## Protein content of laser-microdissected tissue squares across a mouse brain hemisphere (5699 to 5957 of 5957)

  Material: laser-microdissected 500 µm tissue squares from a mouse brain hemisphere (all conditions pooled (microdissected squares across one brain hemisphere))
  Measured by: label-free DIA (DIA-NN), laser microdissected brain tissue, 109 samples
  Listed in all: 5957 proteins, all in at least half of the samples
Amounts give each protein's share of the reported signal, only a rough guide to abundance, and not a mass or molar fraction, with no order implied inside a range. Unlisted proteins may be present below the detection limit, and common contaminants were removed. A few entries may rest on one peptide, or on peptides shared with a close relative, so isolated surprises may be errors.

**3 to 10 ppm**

| Symbol | Accession | Protein |
| --- | --- | --- |
| Aar2 | Q9D2V5 | Protein AAR2 homolog |
| Adarb1 | Q91ZS8 | Double-stranded RNA-specific editase 1 |
| Ankhd1 | E9PUR0 | Ankyrin repeat and KH domain-containing 1 |
| Ankrd49 | Q8VE42 | Ankyrin repeat domain-containing protein 49 |
| Ankrd52 | Q8BTI7 | Serine/threonine-protein phosphatase 6 regulatory ankyrin repeat subunit C |
| Ap4b1 | Q9WV76 | AP-4 complex subunit beta-1 |
| Ap4e1 | Q80V94 | AP-4 complex subunit epsilon-1 |
| Ap5b1 | Q3TAP4 | AP-5 complex subunit beta-1 |
| Apc2 | Q9Z1K7 | Adenomatous polyposis coli protein 2 |
| Arhgap20 | Q6IFT4 | Rho GTPase-activating protein 20 |
| Arhgef25 | Q9CWR0 | Rho guanine nucleotide exchange factor 25 |
| Arl2bp | Q9D385 | ADP-ribosylation factor-like protein 2-binding protein |
| Atp13a2 | Q9CTG6 | Polyamine-transporting ATPase 13A2 |
| Aup1 | P70295 | Lipid droplet-regulating VLDL assembly factor AUP1 |
| B3glct | Q8BHT6 | Beta-1,3-glucosyltransferase |
| B9d1 | Q9R1S0 | B9 domain-containing protein 1 |
| Bloc1s2 | Q9CWG9 | Biogenesis of lysosome-related organelles complex 1 subunit 2 |
| Bop1 | P97452 | Ribosome biogenesis protein BOP1 |
| Brap | Q99MP8 | BRCA1-associated protein |
| Brat1 | Q8C3R1 | Integrator complex assembly factor BRAT1 |
| Cacnb2 | Q8CC27 | Voltage-dependent L-type calcium channel subunit beta-2 |
| Capn10 | Q9ESK3 | Calpain-10 |
| Ccdc149 | F6V035 | Coiled-coil domain-containing 149 |
| Cd180 | Q62192 | CD180 antigen |
| Cdk7 | Q03147 | Cyclin-dependent kinase 7 |
| Cep104 | Q80V31 | Centrosomal protein of 104 kDa |
| Chd2 | E9PZM4 | Chromodomain-helicase-DNA-binding protein 2 |
| Chd3 | B1AR17 | DNA helicase |
| Chst2 | Q80WV3 | Carbohydrate sulfotransferase 2 |
| Cnot4 | Q8BT14 | CCR4-NOT transcription complex subunit 4 |
| Cobl | Q5NBX1 | Protein cordon-bleu |
| Col15a1 | O35206 | Collagen alpha-1(XV) chain |
| Csf1r | P09581 | Macrophage colony-stimulating factor 1 receptor |
| Cstpp1 | Q8BHR8 | Centriolar satellite-associated tubulin polyglutamylase complex regulator 1 |
| Ctsf | Q9R013 | Cathepsin F |
| Cyp2s1 | Q9DBX6 | Cytochrome P450 2S1 |
| Cyp7b1 | Q60991 | Cytochrome P450 7B1 |
| Dcaf11 | Q91VU6 | DDB1- and CUL4-associated factor 11 |
| Dcxr | Q91X52 | L-xylulose reductase |
| Degs1 | O09005 | Sphingolipid delta(4)-desaturase DES1 |
| Dhps | Q3TXU5 | Deoxyhypusine synthase |
| Dmap1 | Q9JI44 | DNA methyltransferase 1-associated protein 1 |
| Dnajc30 | P59041 | DnaJ homolog subfamily C member 30, mitochondrial |
| Dpyd | Q8CHR6 | Dihydropyrimidine dehydrogenase [NADP(+)] |
| Dync2li1 | Q8K0T2 | Cytoplasmic dynein 2 light intermediate chain 1 |
| Elovl4 | Q9EQC4 | Very long chain fatty acid elongase 4 |
| Entpd6 | Q3U0P5 | Ectonucleoside triphosphate diphosphohydrolase 6 |
| Ephb1 | Q8CBF3 | Ephrin type-B receptor 1 |
| Eral1 | Q9CZU4 | GTPase Era, mitochondrial |
| Extl3 | Q9WVL6 | Exostosin-like 3 |
| Fam20b | Q8VCS3 | Glycosaminoglycan xylosylkinase |
| Fam8a1 | Q3URQ4 | Family with sequence similarity 8, member A1 |
| Far1 | Q922J9 | Fatty acyl-CoA reductase 1 |
| Fbxo33 | Q8VE08 | F-box only protein 33 |
| Fbxo38 | Q8BMI0 | F-box only protein 38 |
| Fbxw2 | Q60584 | F-box/WD repeat-containing protein 2 |
| Fgfr1op2 | Q9CRA9 | FGFR1 oncogene partner 2 homolog |
| Flnc | Q8VHX6 | Filamin-C |
| Foxred1 | Q3TQB2 | FAD-dependent oxidoreductase domain-containing protein 1 |
| Fv1 | P70213 | Friend virus susceptibility protein 1 |
| Galnt13 | Q8CF93 | Polypeptide N-acetylgalactosaminyltransferase 13 |
| Garem1 | Q3UFT3 | GRB2-associated and regulator of MAPK protein |
| Gjb1 | P28230 | Gap junction beta-1 protein |
| Gpatch11 | Q3UFS4 | G patch domain-containing protein 11 |
| Grwd1 | Q810D6 | Glutamate-rich WD repeat-containing protein 1 |
| Hapln3 | Q80WM5 | Hyaluronan and proteoglycan link protein 3 |
| Hspa1l | P16627 | Heat shock 70 kDa protein 1-like |
| Ifit3 | Q64345 | Interferon-induced protein with tetratricopeptide repeats 3 |
| Ift27 | Q9D0P8 | Intraflagellar transport protein 27 homolog |
| Ift74 | Q8BKE9 | Intraflagellar transport protein 74 homolog |
| Igf2r | Q07113 | Cation-independent mannose-6-phosphate receptor |
| Ilkap | Q8R0F6 | Integrin-linked kinase-associated serine/threonine phosphatase 2C |
| Ints1 | Q6P4S8 | Integrator complex subunit 1 |
| Ints10 | Q8K2A7 | Integrator complex subunit 10 |
| IntS13 | Q8QZV7 | Integrator complex subunit 13 |
| Ints4 | Q8CIM8 | Integrator complex subunit 4 |
| Kat7 | Q5SVQ0 | Histone acetyltransferase KAT7 |
| Kcnip3 | Q9QXT8 | Calsenilin |
| Khdrbs2 | Q9WU01 | KH domain-containing, RNA-binding, signal transduction-associated protein 2 |
| Khnyn | Q80U38 | Protein KHNYN |
| Kiaa0319l | Q8K135 | Dyslexia-associated protein KIAA0319-like protein |
| Kics2 | Q6P1I3 | KICSTOR subunit 2 |
| Kif3c | O35066 | Kinesin-like protein KIF3C |
| Klc4 | Q9DBS5 | Kinesin light chain 4 |
| Lbr | Q3U9G9 | Delta(14)-sterol reductase LBR |
| Lims1 | Q99JW4 | LIM and senescent cell antigen-like-containing domain protein 1 |
| Lmf2 | Q8C3X8 | Lipase maturation factor 2 |
| Malsu1 | Q9CWV0 | Mitochondrial assembly of ribosomal large subunit protein 1 |
| Man2b1 | O09159 | Lysosomal alpha-mannosidase |
| Map2k3 | O09110 | Dual specificity mitogen-activated protein kinase kinase 3 |
| Mcfd2 | Q8K5B2 | Multiple coagulation factor deficiency protein 2 homolog |
| Med15 | Q924H2 | Mediator of RNA polymerase II transcription subunit 15 |
| Med24 | Q99K74 | Mediator of RNA polymerase II transcription subunit 24 |
| Mfap1a/Mfap1b | C0HKD8 | Microfibrillar-associated protein 1A |
| Mpp7 | Q8BVD5 | MAGUK p55 subfamily member 7 |
| Mrpl1 | Q99N96 | Large ribosomal subunit protein uL1m |
| Mrps18a | Q99N85 | Large ribosomal subunit protein mL66 |
| Msl1 | Q6PDM1 | Male-specific lethal 1 homolog |
| Mtfmt | Q9D799 | Methionyl-tRNA formyltransferase, mitochondrial |
| Mtmr14 | Q8VEL2 | Phosphatidylinositol-3,5-bisphosphate 3-phosphatase MTMR14 |
| Ncf1 | Q09014 | Neutrophil cytosol factor 1 |
| Ncor1 | Q60974 | Nuclear receptor corepressor 1 |
| Ndc1 | Q8VCB1 | Nucleoporin NDC1 |
| Nelfa | Q8BG30 | Negative elongation factor A |
| Neu1 | O35657 | Sialidase-1 |
| Nipbl | Q6KCD5 | Nipped-B-like protein |
| Nlk | O54949 | Serine/threonine-protein kinase NLK |
| Nmd3 | Q99L48 | 60S ribosomal export protein NMD3 |
| Nmnat2 | Q8BNJ3 | Nicotinamide/nicotinic acid mononucleotide adenylyltransferase 2 |
| Nol10 | Q5RJG1 | Nucleolar protein 10 |
| Notch1 | Q01705 | Neurogenic locus notch homolog protein 1 |
| Nub1 | P54729 | NEDD8 ultimate buster 1 |
| Nxph1 | Q61200 | Neurexophilin-1 |
| Nxt2 | Q3UNA4 | NTF2-related export protein 2 |
| Ogfod2 | Q9CQ04 | 2-oxoglutarate and iron-dependent oxygenase domain-containing protein 2 |
| Olfr1251 | A2AUA2 | Olfactory receptor |
| Otub2 | Q9CQX0 | Ubiquitin thioesterase OTUB2 |
| Pcm1 | Q9R0L6 | Pericentriolar material 1 protein |
| Pex16 | Q91XC9 | Peroxisomal membrane protein PEX16 |
| Pex6 | Q99LC9 | Peroxisomal ATPase PEX6 |
| Phyhd1 | Q9DB26 | Phytanoyl-CoA dioxygenase domain-containing protein 1 |
| Plcd3 | Q8K2J0 | 1-phosphatidylinositol 4,5-bisphosphate phosphodiesterase delta-3 |
| Plek | Q9JHK5 | Pleckstrin |
| Plekhm2 | Q80TQ5 | Pleckstrin homology domain-containing family M member 2 |
| Plekho2 | Q8K124 | Pleckstrin homology domain-containing family O member 2 |
| Plod3 | Q9R0E1 | Multifunctional procollagen lysine hydroxylase and glycosyltransferase LH3 |
| Plxdc2 | Q9DC11 | Plexin domain-containing protein 2 |
| Pml | Q60953 | Protein PML |
| Polb | Q8K409 | DNA polymerase beta |
| Polg2 | Q9QZM2 | DNA polymerase subunit gamma-2 |
| Polr3b | P59470 | DNA-directed RNA polymerase III subunit RPC2 |
| Ppil4 | Q9CXG3 | Peptidyl-prolyl cis-trans isomerase-like 4 |
| Ppp4r1 | Q8K2V1 | Serine/threonine-protein phosphatase 4 regulatory subunit 1 |
| Prr18 | Q6PAN7 | Proline-rich protein 18 |
| Psmg1 | Q9JK23 | Proteasome assembly chaperone 1 |
| Ptpn4 | Q9WU22 | Tyrosine-protein phosphatase non-receptor type 4 |
| Rab34 | Q64008 | Ras-related protein Rab-34 |
| Rab37 | Q9JKM7 | Ras-related protein Rab-37 |
| Raver1 | Q9CW46 | Ribonucleoprotein PTB-binding 1 |
| Rbbp6 | P97868 | E3 ubiquitin-protein ligase RBBP6 |
| Rbm27 | Q5SFM8 | RNA-binding protein 27 |
| Rgl1 | Q60695 | Ral guanine nucleotide dissociation stimulator-like 1 |
| Rnf112 | Q96DY5 | RING finger protein 112 |
| Rnf41 | Q8BH75 | E3 ubiquitin-protein ligase NRDP1 |
| Rpp25 | Q91WE3 | Ribonuclease P protein subunit p25 |
| Rtl8b | Q9D1F0 | CAAX box 1 homolog A (Human) |
| Rtn2 | O70622 | Reticulon-2 |
| Scn3a | A2ASI5 | Sodium channel protein type 3 subunit alpha |
| Sema6d | Q76KF0 | Semaphorin-6D |
| Sh3bp4 | Q921I6 | SH3 domain-binding protein 4 |
| Shprh | Q7TPQ3 | E3 ubiquitin-protein ligase SHPRH |
| Shroom1 | Q5SX79 | Protein Shroom1 |
| Sin3b | Q62141 | Paired amphipathic helix protein Sin3b |
| Slc18a3 | O35304 | Vesicular acetylcholine transporter |
| Slc25a44 | Q8BGF9 | Solute carrier family 25 member 44 |
| Slc35f6 | Q8VE96 | Solute carrier family 35 member F6 |
| Smarcd3 | Q6P9Z1 | SWI/SNF-related matrix-associated actin-dependent regulator of chromatin subfamily D member 3 |
| Smg8 | Q8VE18 | Nonsense-mediated mRNA decay factor SMG8 |
| Smpd2 | O70572 | Sphingomyelin phosphodiesterase 2 |
| Snx10 | Q9CWT3 | Sorting nexin-10 |
| Snx29 | Q9D3S3 | Sorting nexin-29 |
| Snx8 | Q8CFD4 | Sorting nexin-8 |
| Sos2 | Q02384 | Son of sevenless homolog 2 |
| Sowahc | Q8C0J6 | Ankyrin repeat domain-containing protein SOWAHC |
| Spata13 | Q5DU57 | Spermatogenesis-associated protein 13 |
| Spns1 | Q8R0G7 | Protein spinster homolog 1 |
| Stat2 | Q9WVL2 | Signal transducer and activator of transcription 2 |
| Sting1 | Q3TBT3 | Stimulator of interferon genes protein |
| Stn1 | Q8K2X3 | CST complex subunit STN1 |
| Tapbp | Q9R233 | Tapasin |
| Tbc1d8b | A3KGB4 | TBC1 domain family member 8B |
| Tcf4/Tcf12 | Q60722 | Transcription factor 4 |
| Ten1 | Q9D7K2 | CST complex subunit TEN1 |
| Tfb1m | Q8JZM0 | Dimethyladenosine transferase 1, mitochondrial |
| Thada | A8C756 | tRNA (32-2'-O)-methyltransferase regulator THADA |
| Thra | P63058 | Thyroid hormone receptor alpha |
| Tmem115 | Q9WUH1 | Transmembrane protein 115 |
| Tmem151a | Q6GQT5 | Transmembrane protein 151A |
| Tpcn1 | Q9EQJ0 | Two pore calcium channel protein 1 |
| Tsc22d1 | H3BJV9 | TSC22 domain family protein 1 |
| Ttc9c | Q810A3 | Tetratricopeptide repeat protein 9C |
| Tti1 | Q91V83 | TELO2-interacting protein 1 homolog |
| Tubgcp4 | Q9D4F8 | Gamma-tubulin complex component 4 |
| Txnl4b | Q8BUH1 | Thioredoxin-like protein 4B |
| Ubr5 | Q80TP3 | E3 ubiquitin-protein ligase UBR5 |
| Ucp3 | P56501 | Putative mitochondrial transporter UCP3 |
| Usp12 | Q9D9M2 | Ubiquitin carboxyl-terminal hydrolase 12 |
| Usp38 | Q8BW70 | Ubiquitin carboxyl-terminal hydrolase 38 |
| Vps37b | Q8R0J7 | Vacuolar protein sorting-associated protein 37B |
| Wdr35 | Q8BND3 | WD repeat-containing protein 35 |
| Wnk3 | Q80XP9 | Serine/threonine-protein kinase WNK3 |
| Wwc2 | Q6NXJ0 | Protein WWC2 |
| Xxylt1 | Q3U4G3 | Xyloside xylosyltransferase 1 |
| Ypel5 | P62700 | Protein yippee-like 5 |
| Ythdf2 | Q91YT7 | YTH domain-containing family protein 2 |
| Zc3h12b | G3X9I7 | Zinc finger CCCH-type-containing 12B |
| Zfyve27 | Q3TXX3 | Protrudin |
| Zmat4 | Q8BZ94 | Zinc finger matrin-type protein 4 |

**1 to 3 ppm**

| Gene | Accession | Protein |
| --- | --- | --- |
| Abcd1 | P48410 | ATP-binding cassette sub-family D member 1 |
| Afap1l2 | Q5DTU0 | Actin filament-associated protein 1-like 2 |
| Apaf1 | O88879 | Apoptotic protease-activating factor 1 |
| Atp23 | G3UW46 | Mitochondrial inner membrane protease ATP23 |
| Bod1 | Q5SQY2 | Biorientation of chromosomes in cell division protein 1 |
| Borcs6 | Q9D6W8 | BLOC-1-related complex subunit 6 |
| Cdk2ap1 | O35207 | Cyclin-dependent kinase 2-associated protein 1 |
| Dhx16 | G3X8X0 | RNA helicase |
| Dhx40 | Q6PE54 | Probable ATP-dependent RNA helicase DHX40 |
| Dhx8 | A2A4P0 | ATP-dependent RNA helicase DHX8 |
| Dlc1 | Q9R0Z9 | Rho GTPase-activating protein 7 |
| Dlg5 | E9Q9R9 | Disks large homolog 5 |
| Eif1a | Q60872 | Eukaryotic translation initiation factor 1A |
| Exosc5 | Q9CRA8 | Exosome complex component RRP46 |
| Gal | P47212 | Galanin peptides |
| Gbp6 | A0A0G2JDV3 | Guanylate-binding protein 6 |
| Ghdc | Q99J23 | GH3 domain-containing protein |
| Golga1 | Q9CW79 | Golgin subfamily A member 1 |
| Gtdc1 | Q8BW56 | tRNA-queuosine alpha-mannosyltransferase |
| Heatr5a | Q5PRF0 | HEAT repeat-containing protein 5A |
| Hivep2 | Q3UHF7 | Transcription factor HIVEP2 |
| Hycc1 | Q6P9N1 | Hyccin |
| Ighmbp2 | P40694 | DNA-binding protein SMUBP-2 |
| Ints14 | Q8R3P6 | Integrator complex subunit 14 |
| Ints15 | Q8BGA7 | Integrator complex subunit 15 |
| Ints2 | Q80UK8 | Integrator complex subunit 2 |
| Ints7 | Q7TQK1 | Integrator complex subunit 7 |
| Large1 | Q9Z1M7 | Xylosyl- and glucuronyltransferase LARGE1 |
| Lrch2 | Q3UMG5 | Leucine-rich repeat and calponin homology domain-containing protein 2 |
| Mapk14 | P47811 | Mitogen-activated protein kinase 14 |
| Mcm3ap | Q9WUU9 | Germinal-center associated nuclear protein |
| Mettl22 | Q8R1C6 | Methyltransferase-like protein 22 |
| Mnat1 | P51949 | CDK-activating kinase assembly factor MAT1 |
| Morf4l1 | P60762 | Mortality factor 4-like protein 1 |
| Msh6 | P54276 | DNA mismatch repair protein Msh6 |
| Nabp2 | Q8R2Y9 | SOSS complex subunit B1 |
| Naglu | O88325 | Alpha-N-acetylglucosaminidase |
| Ncf2 | O70145 | Neutrophil cytosol factor 2 |
| Ndst1 | Q3UHN9 | Bifunctional heparan sulfate N-deacetylase/N-sulfotransferase 1 |
| Nufip2 | Q5F2E7 | FMR1-interacting protein NUFIP2 |
| Pde4dip | H3BJ38 | Myomegalin |
| Pja1 | O55176 | E3 ubiquitin-protein ligase Praja-1 |
| Plrg1 | Q922V4 | Pleiotropic regulator 1 |
| Pofut1 | Q91ZW2 | GDP-fucose protein O-fucosyltransferase 1 |
| Polr3a | B2RXC6 | DNA-directed RNA polymerase subunit |
| Pxmp2 | P42925 | Peroxisomal membrane protein 2 |
| Q922M7 | Q922M7 | Ashwin |
| Rasa2 | P58069 | Ras GTPase-activating protein 2 |
| Retsat | Q64FW2 | All-trans-retinol 13,14-reductase |
| Senp2 | Q91ZX6 | Sentrin-specific protease 2 |
| Smarca1 | Q6PGB8 | SWI/SNF-related matrix-associated actin-dependent regulator of chromatin subfamily A member 1 |
| Tex261 | Q62302 | Protein TEX261 |
| Tmem176b | Q9R1Q6 | Transmembrane protein 176B |
| Umad1 | E0CXP6 | UMAP1-MVP12-associated (UMA) domain-containing 1 |
| Usp30 | Q3UN04 | Ubiquitin carboxyl-terminal hydrolase 30 |
| Usp6nl | Q80XC3 | USP6 N-terminal-like protein |
| Vangl2 | Q91ZD4 | Vang-like protein 2 |
| Xpc | P51612 | DNA repair protein complementing XP-C cells homolog |

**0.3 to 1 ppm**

| Symbol | Protein id | Name |
| --- | --- | --- |
| 1110051M20Rik | A2AII6 | RIKEN cDNA 1110051M20 gene |
| Kdm5a | Q3UXZ9 | Lysine-specific demethylase 5A |
| Urb1 | Q571H0 | Nucleolar pre-ribosomal-associated protein 1 |